Metabolites in mock-inoculated Xa21 transgenic Taipei 309 rice plants (GC-TOF MS)

These are Taipei 309 rice plants carrying a transgene for Xa21, a cell-surface pattern recognition receptor that makes rice resistant to the bacterial leaf blight pathogen Xanthomonas oryzae pv. oryzae. The plants were mock-inoculated, giving the uninfected baseline for the resistant line. Metabolites were derivatized and measured by gas chromatography time-of-flight mass spectrometry.

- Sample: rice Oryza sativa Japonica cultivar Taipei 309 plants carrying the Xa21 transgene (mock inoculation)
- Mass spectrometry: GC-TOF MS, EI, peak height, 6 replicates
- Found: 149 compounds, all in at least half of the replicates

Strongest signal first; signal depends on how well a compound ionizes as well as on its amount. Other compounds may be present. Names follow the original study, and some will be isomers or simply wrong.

Sucrose; Alanine; Glutamic acid; Serine; Pyroglutamic acid; Aspartic acid; Benzoic acid; Phosphoric acid; Malic acid; myo-Inositol; GABA: found in 5 of 6; Threonine; Citric acid; Oxalic acid; Shikimic acid; Linolenic acid; Dehydroascorbic acid; Phytol; Glyceric acid; Stearic acid; Glucose; Acetophenone; Maleic acid; Glycerol 3-phosphate; Palmitic acid.
Valine; Isocitric acid; Erythrono-1,4-lactone; Glucose 1-phosphate; beta-Sitosterol; Glycine; Pantothenic acid; alpha-Tocopherol or Tocopherol; Fructose; Ala-Ala; 2-Oxoglutaric acid; 5-Hydroxynorvaline; Isoleucine; Salicylic acid; Glycerol; Xylitol; Glycerol 3-galactoside or Galactosylglycerol; Quinic acid; Asparagine; Putrescine; Ribitol; Threonic acid; Phenylalanine; Pyruvic acid; Allantoin.
Leucine; Succinic acid; 6-Deoxyglucitol; Heptadecanoic acid; Fumaric acid; Phenol; N-Acetylmannosamine; Mannitol; Erythritol; Proline; Stigmasterol; Sinapic acid; Tyrosine; Diacetone alcohol; Raffinose; Capric acid; Arabitol; Pelargonic acid; Glutamine; Galactinol; Linoleic acid; Inulobiose; Inulotriose; Fucose or Rhamnose; Sorbitol.
Lignoceric acid; Lactobionic acid; Threitol; 2-Phenylpropanol; Melibiose; Lauric acid; Salicin; p-Coumaric acid; Benzyl alcohol; 2-Hydroxyglutaric acid; Leucrose; Montanic acid; 2-Deoxyerythritol; Trehalose; Lactic acid; Phosphoethanolamine; Gentiobiose; 5-Methoxytryptamine; Lysine; Isonicotinic acid; Cerotic acid; Isothreonic acid; Cellobiose; Levoglucosan; Arachidic acid.
Urea; 2-Pyrrolidinone; Xylose; 4-Hydroxyphenyl-2-ethylglucopyranoside; Arginine or Ornithine; cis-Sinapic acid; Galactose; Pentadecanoic acid; 1-Tridecanol; Pipecolic acid; N-Acetylglutamic acid; Ferulic acid; Iso-galactinol; 1,2-Anhydro-myo-inositol; 1,3-Propanediol; Arabinose; Idonic acid; Cellobiotol; Xylulose; Glucose 6-phosphate; Erythronic acid; Elaidic acid; Cysteine; N-Methylalanine; gamma-Tocopherol.
Arbutin; Oleic acid; Glycolic acid; Glycerol 2-phosphate; Vanillic acid; Inositol 4-phosphate; Aconitic acid; Ribose; Methionine; Ribonic acid; MG 16:0; Palmitoleic acid; Citrulline; Galactonic acid; Ornithine; AMP; 2,5-Dihydroxypyrazine; beta-Alanine; Gluconic acid; Mannonic acid; Glucoheptulose; Guanosine; Octadecanol; Enolpyruvic acid.

The leading compounds are sucrose, amino acids such as alanine, glutamate, serine and aspartate, and central organic acids, a typical profile of green tissue. GABA and shikimic acid, a precursor of aromatic amino acids and phenylpropanoids, rank fairly high. Some pyroglutamic acid likely comes from cyclization of glutamate and glutamine during sample derivatization.